Title: PE 38:5;O2

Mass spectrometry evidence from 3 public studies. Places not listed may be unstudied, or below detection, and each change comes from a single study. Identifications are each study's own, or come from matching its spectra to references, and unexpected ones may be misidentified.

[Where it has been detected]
  BT-549 cells (Homo sapiens) [1 study]
  MIA PaCa-2 cells (Homo sapiens) [1 study]
  ileum (Mus musculus) [1 study]